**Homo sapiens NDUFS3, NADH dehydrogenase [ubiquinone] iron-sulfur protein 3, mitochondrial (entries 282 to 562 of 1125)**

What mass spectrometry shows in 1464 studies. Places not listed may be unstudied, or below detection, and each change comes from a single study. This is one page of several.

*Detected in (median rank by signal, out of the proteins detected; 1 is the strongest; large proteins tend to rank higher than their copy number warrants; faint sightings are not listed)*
Mono-Mac-6 cells | rank 1000 of 6000 (1 study)
HMC3 cells | rank 1200 of 8100 (2 studies, 660 to 1700)
cortical organoids | rank 930 of 4900 (4 studies, 770 to 960)
liver | rank 910 of 4700 (21 studies, middle half 620 to 1100)
enteroids | rank 1100 of 6300 (1 study)
SK-N-SH cells | rank 770 of 3300 (1 study)
A549-ACE2 cells (Homo sapiens with Severe acute respiratory syndrome-related coronavirus) | rank 1000 of 5700 (1 study)
SW480 cells | rank 1100 of 6500 (9 studies, middle half 920 to 1600)
UPMD2 cells | rank 750 of 3200 (1 study)
colorectal adenoma | rank 960 of 5200 (2 studies, 870 to 1100)
kidney organoids | rank 830 of 3800 (2 studies, 640 to 1000)
VCaP cells | rank 1100 of 6300 (2 studies, 1000 to 1100)
embryonic stem cells | rank 1100 of 7100 (6 studies, 690 to 2800)
iPSC-derived myoblasts | rank 1000 of 5700 (1 study)
stem cell-derived cardiomyocyte aggregates | rank 840 of 4000 (1 study)
LS1034 cells | rank 1200 of 7900 (1 study)
HEK293 cells | rank 990 of 5500 (52 studies, middle half 750 to 1400)
BE(2)-C cells | rank 990 of 5400 (2 studies, 510 to 1500)
breast tumor | rank 810 of 3700 (8 studies, middle half 620 to 940)
HT-1080 cells | rank 960 of 5000 (5 studies, 540 to 2000)
medulla oblongata | rank 730 of 2900 (1 study)
H292 cells | rank 550 of 1700 (1 study)
hepatic stellate cells | rank 1100 of 6400 (1 study)
iPSC-derived neurons | rank 1100 of 6800 (6 studies, 400 to 1300)
cholangiocytes | rank 1200 of 7500 (1 study)
kidney endothelial cells | rank 1300 of 8500 (1 study)
SK-N-BE(2) cells (Homo sapiens with Human alphaherpesvirus 3) | rank 1000 of 5600 (1 study)
IMR-32 cells | rank 760 of 3200 (1 study)
pancreatic β-like cell spheroids | rank 660 of 2400 (1 study)
A673 cells | rank 1000 of 5900 (2 studies, 890 to 1200)
22Rv1 cells | rank 970 of 5100 (9 studies, middle half 720 to 1000)
paraganglioma | rank 800 of 3500 (1 study)
gingival fibroblasts (Homo sapiens with Human alphaherpesvirus 1) | rank 980 of 5200 (1 study)
A549-ACE2 cells (Homo sapiens with Severe acute respiratory syndrome coronavirus 2) | rank 1000 of 5700 (3 studies, 900 to 1300)
RD cells (Homo sapiens with Enterovirus A71) | rank 700 of 2600 (1 study)
liver endothelial cells | rank 1300 of 8400 (1 study)
BEAS-2B cells | rank 990 of 5100 (2 studies, 840 to 1100)
293T cells (Homo sapiens with Severe acute respiratory syndrome coronavirus 2) | rank 1200 of 7600 (1 study)
WaGa cells (Homo sapiens with Merkel cell polyomavirus) | rank 890 of 4200 (1 study)
A549-ACE2 cells | rank 1000 of 5700 (3 studies, 1000 to 1100)
CuFi-5 cells | rank 840 of 3700 (1 study)
Huh1 cells | rank 1100 of 5900 (2 studies, 860 to 1300)
cardiac endothelial cells | rank 1300 of 8400 (1 study)
stratum corneum | rank 830 of 3500 (1 study)
bone marrow | rank 870 of 3800 (2 studies, 710 to 1000)
CD34+ hematopoietic stem/progenitor cells | rank 1200 of 7000 (1 study)
CD34+ bone marrow cells | rank 900 of 4100 (1 study)
HEK293T cells (Homo sapiens with Severe acute respiratory syndrome coronavirus 2) | rank 1000 of 5200 (1 study)
MNT-1 cells | rank 1100 of 5800 (2 studies, 540 to 1600)
trophectoderm-like cells | rank 1300 of 8600 (1 study)
bone marrow reticulocytes | rank 590 of 1700 (1 study)
ML-2 cells | rank 1100 of 5800 (1 study)
DKFZ-BT40 cells | rank 1100 of 5600 (1 study)
OVSAHO cells | rank 1000 of 5000 (1 study)
UM-UC-3 cells | rank 920 of 4100 (2 studies, 460 to 1400)
RERF-LC-KJ cells | rank 810 of 3300 (1 study)
GAMG cells | rank 1200 of 7000 (2 studies, 910 to 1500)
THP-1 cells (Homo sapiens with Semliki Forest virus) | rank 1000 of 4900 (1 study)
Huh7 cells (Homo sapiens with MERS coronavirus) | rank 1200 of 6900 (1 study)
H1944 cells | rank 740 of 2700 (1 study)
Kasumi-1 cells | rank 1000 of 5200 (2 studies, 920 to 1100)
LP-1 cells | rank 1300 of 8100 (1 study)
NB4 cells | rank 1000 of 4900 (2 studies, 990 to 1000)
SK-N-BE(2) cells | rank 1200 of 6600 (2 studies, 930 to 1400)
NBL-S cells | rank 900 of 3900 (1 study)
retinal pigment epithelium | rank 1200 of 7100 (1 study)
osteosarcoma cells | rank 1200 of 7100 (1 study)
HFE145 cells | rank 700 of 2400 (1 study)
143B cells | rank 970 of 4500 (1 study)
DKFZ-BT66 cells | rank 1100 of 5700 (1 study)
T2 cells | rank 990 of 4700 (1 study)
mesenchymal stem cells | rank 1000 of 4800 (4 studies, 480 to 1500)
HFF-1 cells (Homo sapiens with Human betaherpesvirus 5) | rank 1000 of 5100 (1 study)
MOLT-4 cells | rank 1100 of 5600 (2 studies, 860 to 1300)
giant cell tumor of bone cells | rank 1200 of 7000 (1 study)
Expi293F cells | rank 850 of 3400 (1 study)
tonsil | rank 880 of 3600 (2 studies, 870 to 890)
ABC-1 cells | rank 850 of 3300 (1 study)
HUVEC-CS cells | rank 1100 of 5900 (1 study)
RCC4 cells | rank 1200 of 6300 (1 study)
urinary bladder | rank 1000 of 4600 (1 study)
pancreatic tumor epithelium | rank 830 of 3200 (1 study)
A549 cells | rank 1200 of 6200 (28 studies, middle half 680 to 1300)
OPM-2 cells | rank 1300 of 8100 (1 study)
oral squamous cell carcinoma | rank 1000 of 4600 (1 study)
iPSC-derived podocytes | rank 860 of 3400 (1 study)
HAP1 cells | rank 1200 of 7000 (12 studies, middle half 930 to 1500)
pelvis bone marrow | rank 1100 of 5500 (1 study)
DU145 cells | rank 1200 of 6200 (2 studies, 860 to 1500)
SK-N-SH cells (Homo sapiens with West Nile virus) | rank 840 of 3200 (1 study)
CD4+CCR6+ T cells | rank 1100 of 5000 (1 study)
HCA2 fibroblasts | rank 660 of 2000 (1 study)
lung microvascular endothelial cells | rank 1000 of 4600 (1 study)
MCF-7 cells | rank 1000 of 4600 (31 studies, middle half 880 to 1300)
thoracic aorta | rank 1200 of 6800 (1 study)
MCF7 and T47D cells | rank 1300 of 7400 (1 study)
BLM cells | rank 1300 of 7700 (1 study)
inner annulus fibrosus | rank 470 of 970 (1 study)
SK-N-SH cells (Homo sapiens with Japanese encephalitis virus) | rank 850 of 3200 (1 study)
SGBS preadipocytes | rank 770 of 2600 (1 study)
umbilical vein endothelial cells | rank 970 of 4100 (6 studies, 570 to 1600)
iPSC-derived astrocytes | rank 1200 of 6800 (4 studies, 690 to 1700)
A431 cells | rank 1200 of 6200 (4 studies, 960 to 1600)
teratoma | rank 880 of 3400 (1 study)
HFF-1 cells | rank 1000 of 4700 (4 studies, 910 to 1200)
imBMEP-A cells | rank 900 of 3500 (1 study)
hepatocyte spheroids | rank 860 of 3200 (3 studies, 790 to 1000)
K562 cells | rank 1200 of 5900 (24 studies, middle half 760 to 1600)
glomeruli | rank 940 of 3800 (2 studies, 900 to 980)
mitral valve | rank 660 of 1900 (2 studies, 520 to 800)
high-grade glioma | rank 890 of 3500 (2 studies, 760 to 1000)
CD3+ T cells | rank 850 of 3100 (1 study)
C3A cells | rank 900 of 3400 (1 study)
H4 neuroglioma cells | rank 900 of 3500 (1 study)
iPSC-derived midbrain dopaminergic neurons | rank 1300 of 6800 (2 studies, 1100 to 1400)
HK-2 cells | rank 1000 of 4600 (2 studies, 980 to 1100)
NT2 cells | rank 1200 of 6100 (2 studies, 750 to 1600)
KMS-34 cells | rank 1000 of 4700 (1 study)
exocrine pancreas parenchyma | rank 760 of 2500 (1 study)
testis | rank 960 of 3900 (2 studies, 540 to 1400)
intestinal epithelial cell monolayers | rank 1100 of 5500 (1 study)
epidermis of skin equivalent | rank 930 of 3700 (1 study)
MCF10A cells | rank 1000 of 4500 (10 studies, middle half 760 to 1300)
peripheral blood mononuclear cells | rank 1200 of 5900 (5 studies, 550 to 1600)
white matter | rank 690 of 2000 (6 studies, 60 to 1200)
JHOC-5 cells | rank 1300 of 6900 (2 studies, 1100 to 1500)
H4 cells | rank 1100 of 5100 (1 study)
LN-229 cells | rank 830 of 2900 (1 study)
epithelial cells | rank 830 of 2900 (1 study)
myospheres | rank 770 of 2500 (1 study)
prostate | rank 780 of 2500 (4 studies, 340 to 1400)
skull bone marrow | rank 1000 of 4300 (1 study)
monocytes (Homo sapiens with Zika virus) | rank 830 of 2800 (1 study)
Ishikawa cells | rank 1100 of 5400 (2 studies, 920 to 1400)
esophagus | rank 910 of 3400 (5 studies, 530 to 1000)
LM3 cells | rank 1100 of 5300 (1 study)
Calu-3 cells (Homo sapiens with Severe acute respiratory syndrome coronavirus 2) | rank 1400 of 7400 (4 studies, 580 to 1600)
Burkitt lymphoma tumor | rank 1100 of 4900 (1 study)
midbrain organoids | rank 1000 of 4400 (2 studies, 960 to 1100)
uterosacral ligament | rank 470 of 870 (1 study)
pancreatic tumor | rank 1100 of 5100 (4 studies, 980 to 1900)
QH cells | rank 940 of 3500 (1 study)
Panc-1 cells | rank 1200 of 5600 (8 studies, middle half 810 to 1300)
bone marrow mesenchymal stem cells | rank 1000 of 4000 (3 studies, 440 to 1400)
aortic endothelial cells | rank 1200 of 6100 (2 studies, 1200 to 1300)
limbal epithelial stem cells | rank 1000 of 4100 (1 study)
differentiated SH-SY5Y cells | rank 580 of 1300 (1 study)
OE19 cells | rank 910 of 3200 (1 study)
ileum | rank 950 of 3500 (1 study)
T24 cells | rank 1200 of 5700 (3 studies, 940 to 1400)
A549-hACE2 cells | rank 1300 of 6700 (1 study)
glioblastoma cells | rank 970 of 3600 (7 studies, 390 to 1700)
HFF cells infected with parasites (Toxoplasma gondii with Homo sapiens) | rank 1000 of 4000 (1 study)
subcutaneous adipose tissue | rank 1000 of 3900 (3 studies, 880 to 1300)
iPSC-derived skeletal muscle cells | rank 550 of 1200 (1 study)
D283 Med cells | rank 1600 of 9600 (1 study)
U1 cells (Homo sapiens with Human immunodeficiency virus 1) | rank 1300 of 6400 (1 study)
Ewing sarcoma xenograft tumors (Homo sapiens with Mus musculus) | rank 1200 of 5600 (1 study)
esophageal epithelium | rank 810 of 2500 (1 study)
NCI-H929 cells | rank 1500 of 8500 (1 study)
SNU-387 cells | rank 1300 of 6300 (2 studies, 1000 to 1600)
epidermal keratinocytes | rank 890 of 2900 (3 studies, 690 to 1100)
A549-hACE2 cells (Homo sapiens with Severe acute respiratory syndrome coronavirus 2) | rank 1300 of 6700 (1 study)
PC-3 cells | rank 1200 of 5800 (10 studies, middle half 1100 to 1500)
SeAx cells | rank 970 of 3500 (1 study)
MFM223 and MDA-MB-231 cells | rank 1400 of 6900 (1 study)
UMRC-2 cells | rank 810 of 2400 (1 study)
lymphoblastoid cells | rank 990 of 3600 (2 studies, 770 to 1200)
dermis | rank 830 of 2500 (2 studies, 560 to 1100)
colon submucosa/wall | rank 900 of 3000 (1 study)
T cells | rank 1000 of 3700 (7 studies, 480 to 1800)
MIA PaCa-2 cells | rank 1200 of 5100 (13 studies, middle half 1100 to 1300)
iPSC-derived cardiomyocyte differentiation culture | rank 1100 of 4400 (1 study)
HUVEC | rank 1300 of 6300 (6 studies, 620 to 1500)
SNU-C5 cells (Homo sapiens with Escherichia coli) | rank 1600 of 9100 (1 study)
cytotrophoblast progenitor cells | rank 890 of 2900 (1 study)
HCC1937 cells | rank 1100 of 4100 (1 study)
SK-HEP-1 cells | rank 1000 of 3600 (1 study)
451Lu cells | rank 1000 of 4000 (1 study)
conventional CD4+ T cells | rank 910 of 3000 (1 study)
placental villi (Homo sapiens with Zika virus) | rank 940 of 3200 (1 study)
NUGC cells | rank 790 of 2200 (1 study)
colorectal cancer organoids | rank 1100 of 4600 (4 studies, 610 to 1300)
dermal microvascular endothelial cells | rank 1400 of 6700 (2 studies, 1300 to 1400)
SNU-C5 cells | rank 1500 of 8000 (1 study)
PNT1A cells | rank 1200 of 5300 (1 study)
hematopoietic stem cells | rank 990 of 3500 (1 study)
LS174T cells | rank 1200 of 4700 (2 studies, 790 to 1500)
placental villi | rank 960 of 3200 (1 study)
hTERT RPE-1 cells | rank 1400 of 7100 (3 studies, 1100 to 1900)
astrocytes | rank 1100 of 4000 (3 studies, 860 to 1100)
BT-20 cells | rank 1300 of 6000 (2 studies, 950 to 1700)
pluripotent stem cells | rank 1300 of 5600 (1 study)
Panc 10.05 cells | rank 1200 of 5500 (1 study)
macrophages | rank 1000 of 3600 (2 studies, 410 to 1600)
H1975 cells | rank 930 of 3000 (1 study)
regulatory T cells | rank 940 of 3100 (1 study)
coronary artery smooth muscle cells | rank 1000 of 3600 (2 studies, 760 to 1300)
blood outgrowth endothelial cells | rank 1500 of 8300 (1 study)
skeletal muscle myotubes | rank 990 of 3400 (2 studies, 770 to 1200)
LPS141 cells | rank 1400 of 6600 (1 study)
breast lobules | rank 510 of 900 (1 study)
BT-549 cells | rank 1300 of 5900 (4 studies, 640 to 2000)
OECM-1 cells | rank 1400 of 6700 (1 study)
MDA-MB-415 cells | rank 1100 of 4000 (1 study)
glioblastoma stem cells | rank 930 of 2900 (2 studies, 460 to 1400)
bronchoalveolar lavage fluid | rank 1200 of 4600 (1 study)
monocytes | rank 920 of 2900 (4 studies, 720 to 1000)
VL-17A cells | rank 1300 of 6100 (1 study)
platelets | rank 960 of 3100 (5 studies, 610 to 1800)
Patu-T cells | rank 900 of 2800 (1 study)
granulosa cells | rank 1100 of 4000 (4 studies, 620 to 1300)
bone marrow mesenchymal stromal cells | rank 1200 of 4800 (2 studies, 1000 to 1400)
sonicate fluid | rank 900 of 2700 (1 study)
CD8+ T cells | rank 840 of 2400 (4 studies, 580 to 990)
bronchial epithelial cells | rank 1200 of 4600 (2 studies, 760 to 1600)
HCT116 cells | rank 1200 of 5100 (34 studies, middle half 930 to 1500)
keratinocytes | rank 1100 of 4100 (6 studies, 760 to 1400)
HLE-B3 cells | rank 1200 of 4600 (1 study)
hTERT-BJ-5ta fibroblasts | rank 840 of 2300 (1 study)
ERα-CALUX cells | rank 1200 of 4700 (1 study)
MKL-1 cells (Homo sapiens with Merkel cell polyomavirus) | rank 1100 of 3900 (1 study)
A431/CCKBR cells | rank 1000 of 3500 (1 study)
H460 cells | rank 1200 of 4800 (2 studies, 640 to 1800)
urothelial tumor cells | rank 1100 of 3700 (1 study)
spinal cord | rank 500 of 820 (1 study)
U937 cells | rank 1300 of 5400 (6 studies, 980 to 2000)
NP/inner annulus fibrosus | rank 550 of 990 (1 study)
NCI-H1975 cells | rank 1300 of 5500 (2 studies)
HepaRG cells | rank 830 of 2200 (3 studies, 820 to 1000)
gingival epithelial cells | rank 590 of 1100 (1 study)
skin | rank 1000 of 3400 (11 studies, middle half 730 to 1500)
SK-MEL-147 cells | rank 1600 of 8000 (1 study)
OE33 cells | rank 1200 of 4600 (2 studies, 980 to 1400)
SW480 and SW620 cells | rank 1100 of 3700 (1 study)
nasal epithelium ALI culture | rank 1200 of 4300 (1 study)
monocyte-derived macrophages | rank 1200 of 4300 (9 studies, middle half 980 to 1500)
Ramos cells | rank 1200 of 4500 (5 studies, 780 to 1800)
AMO-1 cells | rank 1100 of 3900 (2 studies, 830 to 1400)
dental pulp stem cells | rank 1200 of 4400 (1 study)
prostate tumor xenograft | rank 690 of 1500 (1 study)
ovarian carcinoma | rank 1200 of 4400 (1 study)
intestine | rank 910 of 2600 (1 study)
BJ-5ta cells | rank 1400 of 6400 (1 study)
peripheral blood leukocytes | rank 1100 of 4100 (1 study)
colorectal tumor | rank 1100 of 4000 (5 studies, 960 to 1400)
JeKo-1 cells | rank 1300 of 5500 (1 study)
AGS cells | rank 1300 of 5300 (3 studies, 1200 to 1400)
dermal fibroblasts | rank 1300 of 5300 (10 studies, middle half 1000 to 1900)
SK-OV-3 cells | rank 1200 of 4400 (4 studies, 630 to 2300)
HFF-1 cells (Homo sapiens with Monkeypox virus) | rank 1000 of 3000 (1 study)
NALM-6 cells | rank 1600 of 8100 (1 study)
neural progenitor cells | rank 1500 of 6500 (4 studies, 990 to 2000)
Huh7 cells (Homo sapiens with Severe acute respiratory syndrome coronavirus 2) | rank 1400 of 5900 (2 studies, 1100 to 1700)
hepatocyte-like cells | rank 1000 of 3300 (1 study)
internal thoracic artery endothelial cells | rank 1000 of 3000 (1 study)
ovarian tumor | rank 1600 of 7300 (3 studies, 1200 to 1700)
OMM2.3 cells | rank 1100 of 3300 (1 study)
skin fibroblasts | rank 1200 of 4400 (7 studies, 340 to 1400)
RPE1 cells | rank 1200 of 4600 (3 studies, 1200 to 1700)
nasal epithelium ALI culture (Homo sapiens with Severe acute respiratory syndrome coronavirus 2) | rank 1200 of 4300 (1 study)
AML cells | rank 1400 of 5800 (4 studies, 580 to 2000)
thymus | rank 1000 of 3100 (1 study)
epiretinal membrane | rank 630 of 1200 (1 study)
lung | rank 1300 of 4700 (7 studies, 900 to 1900)
coronary artery endothelial cells | rank 1200 of 3900 (4 studies, 670 to 1400)
synovial fibroblasts | rank 1400 of 6000 (1 study)
bone marrow leukemic blasts | rank 860 of 2200 (1 study)
dorsolateral prefrontal cortex | rank 990 of 2800 (1 study)
T47D cells | rank 1200 of 4300 (8 studies, middle half 740 to 1500)
brainstem organoids | rank 1000 of 3000 (1 study)
melanoma tumor | rank 970 of 2700 (1 study)
GP2d cells | rank 1500 of 6200 (1 study)
nasal mucosa | rank 1200 of 4000 (1 study)
frontal lobe | rank 1000 of 3000 (1 study)
SKOV3-IP1 cells | rank 1500 of 6300 (1 study)
C-28/I2 cells | rank 1200 of 3800 (1 study)
A549 cells (Homo sapiens with Severe acute respiratory syndrome coronavirus 2) | rank 1200 of 4100 (4 studies, 930 to 1300)
HEK293T cells (Homo sapiens with Human immunodeficiency virus 2) | rank 540 of 810 (1 study)
endothelial colony forming cells | rank 1700 of 8300 (1 study)
iPSC-derived neural cells | rank 1700 of 8300 (1 study)